== IL1RN (Interleukin-1 receptor antagonist protein), Sus scrofa ==

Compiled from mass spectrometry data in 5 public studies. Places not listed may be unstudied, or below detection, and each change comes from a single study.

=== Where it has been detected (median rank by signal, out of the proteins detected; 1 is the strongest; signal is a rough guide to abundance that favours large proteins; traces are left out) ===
liver | #520 of 5600 (1 study)
pancreatic ductal organoids | #2000 of 8300 (1 study)
lung | #1400 of 2800 (2 studies, 380 to 2500)
lung | #2300 of 6100 (1 study)

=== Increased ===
liver of 3-day-old wild-type piglets; born to hyperglycemic mothers vs born to normoglycemic mothers: 1.5x (n=9)